**Vastus lateralis muscle proteins in long-term endurance-trained versus untrained men [1-150 of 300]**

Resting biopsies of the human vastus lateralis were compared between men who had trained for endurance for at least 15 years and healthy men who had exercised less than twice a week over the same period. Biopsies were taken at least 72 hours after the last exercise bout, so the comparison reflects the long-term baseline state of the muscle and not the acute response to a session.

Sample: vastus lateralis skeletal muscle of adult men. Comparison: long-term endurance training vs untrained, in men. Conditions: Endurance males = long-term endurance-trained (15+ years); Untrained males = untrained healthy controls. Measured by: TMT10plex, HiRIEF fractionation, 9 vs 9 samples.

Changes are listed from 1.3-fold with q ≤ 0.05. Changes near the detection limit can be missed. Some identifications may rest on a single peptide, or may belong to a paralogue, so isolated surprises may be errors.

Of 4540 proteins tested, 256 were higher and 44 lower in “Endurance males” than in “Untrained males”.

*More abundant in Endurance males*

| Gene | Protein | Fold change | Consistent replicates | q |
| --- | --- | --- | --- | --- |
| PRKAG2 | protein kinase AMP-activated non-catalytic subunit gamma 2 | 2.1-fold | 7/7 | 0.002 |
| DNAJC28 | DnaJ homolog subfamily C member 28 | 2-fold | 6/6 | 0.02 |
| CKB | Creatine kinase B-type | 2-fold | 9/9 | 0.0002 |
| MYBPH | Myosin-binding protein H | 2-fold | 8/9 | 0.003 |
| MTFP1 | Mitochondrial fission process protein 1 | 2-fold | 8/8 | 0.001 |
| LDHB | L-lactate dehydrogenase B chain | 1.9-fold | 9/9 | 0.0005 |
| TMEM126B | Complex I assembly factor TMEM126B, mitochondrial | 1.9-fold | 6/6 | 0.01 |
| COMTD1 | catechol-O-methyltransferase domain containing 1 | 1.9-fold | 9/9 | 0.001 |
| DNAJC30 | DnaJ homolog subfamily C member 30, mitochondrial | 1.8-fold | 4/4 | 0.01 |
| SUCLG2 | Succinate--CoA ligase [GDP-forming] subunit beta, mitochondrial | 1.8-fold | 9/9 | 0.0002 |
| ARSB | Arylsulfatase B | 1.8-fold | 7/7 | 0.007 |
| SLC25A5 | ADP/ATP translocase 2 | 1.8-fold | 9/9 | 0.01 |
| KLHL34 | Kelch-like protein 34 | 1.7-fold | 9/9 | 0.006 |
| SMPDL3A | Cyclic GMP-AMP phosphodiesterase SMPDL3A | 1.7-fold | 4/5 | 0.02 |
| BCKDHB | 2-oxoisovalerate dehydrogenase subunit beta, mitochondrial | 1.7-fold | 9/9 | 0.0003 |
| RAB27B | Ras-related protein Rab-27B | 1.7-fold | 3/3 | 0.02 |
| TMEM70 | Transmembrane protein 70, mitochondrial | 1.7-fold | 9/9 | 0.0007 |
| ATP5MJ | ATP synthase F(0) complex subunit j, mitochondrial | 1.7-fold | 9/9 | 0.02 |
| TMEM126A | Transmembrane protein 126A | 1.7-fold | 9/9 | 0.0002 |
| CMC2 | COX assembly mitochondrial protein 2 homolog | 1.7-fold | 9/9 | 0.002 |
| MT-ATP6 | ATP synthase F(0) complex subunit a | 1.6-fold | 9/9 | 0.0009 |
| C15orf61 | Uncharacterized protein C15orf61 | 1.6-fold | 6/6 | 0.006 |
| CPT1A | Carnitine O-palmitoyltransferase 1, liver isoform | 1.6-fold | 4/5 | 0.03 |
| ATP5MK | ATP synthase F(0) complex subunit k, mitochondrial | 1.6-fold | 9/9 | 0.0002 |
| MMAB | Corrinoid adenosyltransferase MMAB | 1.6-fold | 9/9 | 0.0005 |
| TMEM120A | transmembrane protein 120A | 1.6-fold | 9/9 | 0.005 |
| GK | Glycerol kinase | 1.6-fold | 9/9 | 0.0006 |
| DECR1 | 2,4-dienoyl-CoA reductase [(3E)-enoyl-CoA-producing], mitochondrial | 1.6-fold | 9/9 | 4e-06 |
| BCKDHA | 2-oxoisovalerate dehydrogenase subunit alpha, mitochondrial | 1.6-fold | 9/9 | 0.0001 |
| OGDH | oxoglutarate dehydrogenase | 1.6-fold | 9/9 | 0.0002 |
| ATP5PF | ATP synthase peripheral stalk subunit F6, mitochondrial | 1.6-fold | 9/9 | 0.0003 |
| MCUR1 | mitochondrial calcium uniporter regulator 1 | 1.6-fold | 4/4 | 0.03 |
| MT-CO3 | Cytochrome c oxidase subunit 3 | 1.6-fold | 8/8 | 0.002 |
| COX7B | cytochrome c oxidase subunit 7B | 1.6-fold | 9/9 | 0.0003 |
| CKMT2 | Creatine kinase S-type, mitochondrial | 1.5-fold | 8/9 | 0.002 |
| TMEM65 | Transmembrane protein 65 | 1.5-fold | 8/9 | 0.002 |
| MT-ND5 | NADH-ubiquinone oxidoreductase chain 5 | 1.5-fold | 9/9 | 0.0008 |
| MRPS18C | mitochondrial ribosomal protein S18C | 1.5-fold | 6/6 | 0.0005 |
| PTGES3L | prostaglandin E synthase 3 like | 1.5-fold | 6/6 | 0.02 |
| FAM210A | family with sequence similarity 210 member A | 1.5-fold | 9/9 | 0.005 |
| MRPL23 | Large ribosomal subunit protein uL23m | 1.5-fold | 9/9 | 0.02 |
| MXD3 | Max dimerization protein 3 | 1.5-fold | 6/6 | 0.006 |
| PFKFB2 | 6-phosphofructo-2-kinase/fructose-2,6-bisphosphatase 2 | 1.5-fold | 8/9 | 0.005 |
| TMEM177 | Transmembrane protein 177 | 1.5-fold | 7/7 | 0.005 |
| GPT2 | Alanine aminotransferase 2 | 1.5-fold | 6/8 | 0.02 |
| ETFA | Electron transfer flavoprotein subunit alpha, mitochondrial | 1.5-fold | 9/9 | 0.0003 |
| VTI1B | Vesicle transport through interaction with t-SNAREs homolog 1B | 1.5-fold | 7/7 | 0.02 |
| DHODH | Dihydroorotate dehydrogenase (quinone), mitochondrial | 1.5-fold | 9/9 | 0.002 |
| PPM1K | protein phosphatase, Mg2+/Mn2+ dependent 1K | 1.5-fold | 5/6 | 0.02 |
| ETFRF1 | Electron transfer flavoprotein regulatory factor 1 | 1.5-fold | 9/9 | 0.004 |
| MUSTN1 | Musculoskeletal embryonic nuclear protein 1 | 1.5-fold | 9/9 | 0.01 |
| MCEE | Methylmalonyl-CoA epimerase, mitochondrial | 1.5-fold | 8/9 | 0.002 |
| NDUFV3 | NADH dehydrogenase [ubiquinone] flavoprotein 3, mitochondrial | 1.5-fold | 9/9 | 0.0003 |
| GSTK1 | Glutathione S-transferase kappa 1 | 1.5-fold | 9/9 | 0.0003 |
| MRPS25 | Small ribosomal subunit protein mS25 | 1.5-fold | 9/9 | 0.0005 |
| COX6C | Cytochrome c oxidase subunit 6C | 1.5-fold | 9/9 | 0.0003 |
| AUH | Methylglutaconyl-CoA hydratase, mitochondrial | 1.5-fold | 9/9 | 0.0003 |
| LDHD | Probable D-lactate dehydrogenase, mitochondrial | 1.5-fold | 9/9 | 0.0008 |
| PRODH | Proline dehydrogenase 1, mitochondrial | 1.5-fold | 9/9 | 0.009 |
| ETFB | Electron transfer flavoprotein subunit beta | 1.5-fold | 9/9 | 0.0003 |
| ATP5ME | ATP synthase F(0) complex subunit e, mitochondrial | 1.5-fold | 9/9 | 0.0003 |
| TEFM | Transcription elongation factor, mitochondrial | 1.5-fold | 8/8 | 0.003 |
| MT-ND1 | NADH-ubiquinone oxidoreductase chain 1 | 1.5-fold | 9/9 | 0.009 |
| FAM240C | family with sequence similarity 240 member C | 1.5-fold | 8/9 | 0.03 |
| COA3 | Cytochrome c oxidase assembly factor 3 homolog, mitochondrial | 1.5-fold | 9/9 | 0.0005 |
| ALDH1B1 | Aldehyde dehydrogenase X, mitochondrial | 1.5-fold | 8/9 | 0.04 |
| GLRX5 | Glutaredoxin-related protein 5, mitochondrial | 1.5-fold | 9/9 | 0.006 |
| NDUFAF1 | Complex I intermediate-associated protein 30, mitochondrial | 1.5-fold | 8/8 | 0.006 |
| CHCHD7 | Coiled-coil-helix-coiled-coil-helix domain-containing protein 7 | 1.4-fold | 8/9 | 0.01 |
| CASQ2 | Calsequestrin-2 | 1.4-fold | 8/9 | 0.005 |
| ATP5MC1 | ATP synthase membrane subunit c locus 1 | 1.4-fold | 9/9 | 0.0003 |
| ABHD11 | sn-1-specific diacylglycerol lipase ABHD11 | 1.4-fold | 9/9 | 0.008 |
| GATD3 | Glutamine amidotransferase-like class 1 domain-containing protein 3, mitochondrial | 1.4-fold | 9/9 | 0.0005 |
| MT-ND6 | NADH-ubiquinone oxidoreductase chain 6 | 1.4-fold | 5/6 | 0.04 |
| NUDT6 | Nucleoside diphosphate-linked moiety X motif 6 | 1.4-fold | 9/9 | 0.004 |
| NDUFA3 | NADH dehydrogenase [ubiquinone] 1 alpha subcomplex subunit 3 | 1.4-fold | 9/9 | 0.0002 |
| ECI2 | enoyl-CoA delta isomerase 2 | 1.4-fold | 9/9 | 0.0007 |
| PDK2 | [Pyruvate dehydrogenase (acetyl-transferring)] kinase isozyme 2, mitochondrial | 1.4-fold | 9/9 | 0.007 |
| ACADM | Medium-chain specific acyl-CoA dehydrogenase, mitochondrial | 1.4-fold | 9/9 | 0.002 |
| ADHFE1 | Hydroxyacid-oxoacid transhydrogenase, mitochondrial | 1.4-fold | 8/9 | 0.03 |
| AL034430.2 | novel protein | 1.4-fold | 8/9 | 0.008 |
| NNT | NAD(P) transhydrogenase, mitochondrial | 1.4-fold | 9/9 | 0.0005 |
| COX7A2 | cytochrome c oxidase subunit 7A2 | 1.4-fold | 9/9 | 0.0005 |
| GCSH | glycine cleavage system protein H | 1.4-fold | 9/9 | 0.0003 |
| ACADSB | Short/branched chain specific acyl-CoA dehydrogenase, mitochondrial | 1.4-fold | 9/9 | 0.0003 |
| PNKD | Probable thioesterase PNKD | 1.4-fold | 8/9 | 0.01 |
| YARS2 | Tyrosine--tRNA ligase, mitochondrial | 1.4-fold | 9/9 | 0.0001 |
| PET100 | PET100 cytochrome c oxidase chaperone | 1.4-fold | 9/9 | 0.01 |
| ATP5F1B | ATP synthase F(1) complex subunit beta, mitochondrial | 1.4-fold | 9/9 | 0.0005 |
| SLIRP | SRA stem-loop-interacting RNA-binding protein, mitochondrial | 1.4-fold | 9/9 | 0.0002 |
| AFG1L | AFG1 like ATPase | 1.4-fold | 9/9 | 0.004 |
| NDUFA6 | NADH dehydrogenase [ubiquinone] 1 alpha subcomplex subunit 6 | 1.4-fold | 9/9 | 0.0002 |
| ATP5PB | ATP synthase peripheral stalk subunit b, mitochondrial | 1.4-fold | 9/9 | 0.0003 |
| RMDN1 | Regulator of microtubule dynamics protein 1 | 1.4-fold | 9/9 | 0.02 |
| NDUFAF6 | NADH dehydrogenase (ubiquinone) complex I, assembly factor 6 | 1.4-fold | 8/8 | 0.006 |
| C8orf82 | UPF0598 protein C8orf82 | 1.4-fold | 8/8 | 0.02 |
| ECH1 | Delta(3,5)-Delta(2,4)-dienoyl-CoA isomerase, mitochondrial | 1.4-fold | 9/9 | 0.0008 |
| ECSIT | Evolutionarily conserved signaling intermediate in Toll pathway, mitochondrial | 1.4-fold | 8/9 | 0.01 |
| GRPEL1 | GrpE protein homolog 1, mitochondrial | 1.4-fold | 9/9 | 0.0006 |
| SLC25A11 | Mitochondrial 2-oxoglutarate/malate carrier protein | 1.4-fold | 9/9 | 0.0005 |
| SLC30A9 | Proton-coupled zinc antiporter SLC30A9, mitochondrial | 1.4-fold | 4/4 | 0.002 |
| MT-ND4 | NADH-ubiquinone oxidoreductase chain 4 | 1.4-fold | 9/9 | 0.004 |
| TIMM9 | Mitochondrial import inner membrane translocase subunit Tim9 | 1.4-fold | 9/9 | 0.002 |
| TIMM13 | Mitochondrial import inner membrane translocase subunit Tim13 | 1.4-fold | 9/9 | 0.0001 |
| ATP5MF-PTCD1 | ATP5MF-PTCD1 readthrough | 1.4-fold | 9/9 | 0.0008 |
| ARL2 | ADP-ribosylation factor-like protein 2 | 1.4-fold | 9/9 | 0.005 |

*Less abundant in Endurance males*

| Symbol | Description | Fold change | Consistent replicates | q |
| --- | --- | --- | --- | --- |
| MYH1 | Myosin-1 | 2.3-fold | 9/9 | 0.003 |
| LDHAL6B | L-lactate dehydrogenase A-like 6B | 2.2-fold | 5/5 | 0.02 |
| BCL2 | Apoptosis regulator Bcl-2 | 2-fold | 6/7 | 0.02 |
| TNNT3 | troponin T3, fast skeletal type | 1.8-fold | 8/9 | 0.04 |
| TMT1A | Thiol S-methyltransferase TMT1A | 1.7-fold | 9/9 | 0.0005 |
| FCN3 | Ficolin-3 | 1.7-fold | 4/4 | 0.05 |
| RIN1 | Ras and Rab interactor 1 | 1.7-fold | 4/4 | 0.02 |
| DDAH1 | N(G),N(G)-dimethylarginine dimethylaminohydrolase 1 | 1.6-fold | 9/9 | 0.007 |
| TSPAN8 | Tetraspanin-8 | 1.6-fold | 9/9 | 0.004 |
| MYL7 | myosin light chain 7 | 1.6-fold | 9/9 | 0.007 |
| CD38 | ADP-ribosyl cyclase/cyclic ADP-ribose hydrolase 1 | 1.6-fold | 8/8 | 0.001 |
| MYBPC2 | Myosin-binding protein C, fast-type | 1.6-fold | 9/9 | 0.002 |
| TMEM182 | transmembrane protein 182 | 1.6-fold | 8/9 | 0.008 |
| TPPP3 | Tubulin polymerization-promoting protein family member 3 | 1.5-fold | 8/9 | 0.03 |
| ATP2A1 | Sarcoplasmic/endoplasmic reticulum calcium ATPase 1 | 1.5-fold | 9/9 | 0.0005 |
| ASB15 | Ankyrin repeat and SOCS box protein 15 | 1.5-fold | 8/8 | 0.03 |
| PLN | Phospholamban | 1.5-fold | 9/9 | 0.0008 |
| HLCS | Biotin--protein ligase | 1.5-fold | 7/7 | 0.001 |
| GLRX | Glutaredoxin-1 | 1.5-fold | 8/9 | 0.007 |
| PRKAG3 | protein kinase AMP-activated non-catalytic subunit gamma 3 | 1.5-fold | 6/6 | 0.04 |
| MYL11 | Myosin regulatory light chain 11 | 1.4-fold | 8/9 | 0.003 |
| ABRA | Actin-binding Rho-activating protein | 1.4-fold | 7/7 | 0.005 |
| TMEM38B | transmembrane protein 38B | 1.4-fold | 9/9 | 0.003 |
| BTD | Biotinidase | 1.4-fold | 6/6 | 0.04 |
| GPD1 | Glycerol-3-phosphate dehydrogenase [NAD(+)], cytoplasmic | 1.3-fold | 9/9 | 0.001 |
| CNST | Consortin | 1.3-fold | 7/9 | 0.03 |
| APOBEC2 | C->U-editing enzyme APOBEC-2 | 1.3-fold | 9/9 | 0.0005 |
| SLC37A4 | solute carrier family 37 member 4 | 1.3-fold | 8/9 | 0.01 |
| TNNI2 | Troponin I, fast skeletal muscle | 1.3-fold | 8/9 | 0.006 |
| PPP3CB | Serine/threonine-protein phosphatase 2B catalytic subunit beta isoform | 1.3-fold | 9/9 | 0.0003 |
| CACNG1 | Voltage-dependent calcium channel gamma-1 subunit | 1.3-fold | 7/9 | 0.01 |
| LRRC14 | Leucine-rich repeat-containing protein 14 | 1.3-fold | 7/7 | 0.0005 |
| NT5C1A | Cytosolic 5'-nucleotidase 1A | 1.3-fold | 9/9 | 0.001 |
| SMTNL2 | Smoothelin-like protein 2 | 1.3-fold | 9/9 | 0.002 |
| CACNB3 | calcium voltage-gated channel auxiliary subunit beta 3 | 1.3-fold | 6/6 | 0.004 |
| CMBL | Carboxymethylenebutenolidase homolog | 1.3-fold | 9/9 | 0.006 |
| MYH4 | Myosin-4 | 1.3-fold | 8/9 | 0.02 |
| MYLK2 | Myosin light chain kinase 2, skeletal/cardiac muscle | 1.3-fold | 9/9 | 0.002 |
| PLPP1 | Phospholipid phosphatase 1 | 1.3-fold | 8/9 | 0.04 |
| GPC4 | Glypican-4 | 1.3-fold | 6/6 | 0.02 |
| TNNC2 | Troponin C, skeletal muscle | 1.3-fold | 8/9 | 0.008 |
| MYL1 | Myosin light chain 1/3, skeletal muscle isoform | 1.3-fold | 9/9 | 0.001 |
| CAVIN4 | Caveolae-associated protein 4 | 1.3-fold | 9/9 | 0.0003 |
| MYH8 | Myosin-8 | 1.3-fold | 9/9 | 0.005 |

Proteins of oxidative phosphorylation and the TCA cycle are higher in the trained men, including ATP synthase and complex I subunits, SUCLG2 and cytochrome c. Several fast-twitch fibre proteins are lower, including MYH1, TNNT3, MYBPC2, ATP2A1 and TNNI2, which points to a shift toward slow, oxidative fibres. The groups are self-selected athletes and non-athletes, so inherited differences in fibre type may add to the effect of training.